# Os05g0350500 – ERBB-3 BINDING PROTEIN 1 in Oryza sativa [Q5W6H1]

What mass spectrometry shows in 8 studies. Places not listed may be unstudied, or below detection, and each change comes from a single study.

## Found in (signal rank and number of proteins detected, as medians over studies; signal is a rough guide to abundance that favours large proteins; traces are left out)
• seed; no. 140 of 6000 (1 study)
• cultured cells; no. 120 of 1900 (1 study)
• seedling; no. 220 of 4200 (1 study)
• shoot; no. 250 of 4300 (1 study)
• shoot (Oryza sativa with Rhizoctonia solani); no. 270 of 4300 (1 study)
• leaf; no. 800 of 7700 (4 studies, 240 to 2000)

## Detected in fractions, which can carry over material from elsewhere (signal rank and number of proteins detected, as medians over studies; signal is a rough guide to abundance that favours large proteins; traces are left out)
• shoot, extracellular vesicles (Oryza sativa with Rhizoctonia solani); no. 460 of 3300 (1 study)
• shoot, extracellular vesicles; no. 500 of 3900 (1 study)
• mature grain, starch granules; no. 280 of 1200 (1 study)

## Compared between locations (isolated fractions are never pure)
• seed vs leaf [Oryza sativa]: 2.8-fold higher (n=3)